== Equus caballus ADIB Adiponectin B ==

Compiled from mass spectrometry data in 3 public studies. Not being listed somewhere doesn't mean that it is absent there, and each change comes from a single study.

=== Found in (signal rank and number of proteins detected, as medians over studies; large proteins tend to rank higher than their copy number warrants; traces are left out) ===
  synovial fluid; #110 of 420 (2 studies, 72 to 140)
  blood plasma; #83 of 130 (1 study)

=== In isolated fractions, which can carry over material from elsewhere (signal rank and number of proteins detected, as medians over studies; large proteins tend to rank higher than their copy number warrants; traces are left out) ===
  synovial fluid, depleted of abundant proteins; #74 of 280 (1 study)